**Trypanosoma cruzi C4B63_87g8, Putative glutamamyl carboxypeptidase**

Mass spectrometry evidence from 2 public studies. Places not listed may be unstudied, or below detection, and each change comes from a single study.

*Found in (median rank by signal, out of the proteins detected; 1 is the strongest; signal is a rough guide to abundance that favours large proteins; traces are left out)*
cultured cells — #1100 of 3200 (1 study)
trypomastigotes — #1100 of 2300 (1 study)

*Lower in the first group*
Trypanosoma cruzi Sylvio X10 amastigotes purified from infected H9-C2 cardiomyocyte cultures vs Trypanosoma cruzi Sylvio X10 epimastigotes from axenic culture; amastigotes vs epimastigotes: 5.5× (n=4)
Trypanosoma cruzi Sylvio X10 cell culture-derived trypomastigotes from infected H9-C2 cardiomyocyte cultures vs Trypanosoma cruzi Sylvio X10 epimastigotes from axenic culture; cell-derived trypomastigotes vs epimastigotes: 2.4× (n=4)